== oxidoreductase (SP_1472) in Streptococcus pneumoniae ==

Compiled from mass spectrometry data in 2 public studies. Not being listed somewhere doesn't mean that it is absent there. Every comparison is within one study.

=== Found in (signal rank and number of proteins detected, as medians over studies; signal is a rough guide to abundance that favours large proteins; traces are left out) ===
cultured cells | rank 450 of 1100 (2 studies, 330 to 560)

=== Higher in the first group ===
in vivo-mimicking metal medium (IVM-CDM) vs standard CDM, in Streptococcus pneumoniae strain BHN100 cultured to exponential phase: 2.5-fold (n=3)
in vivo-mimicking metal medium (IVM-CDM) vs standard CDM, in Streptococcus pneumoniae strain BHN418 cultured to exponential phase: 2.2-fold (n=3)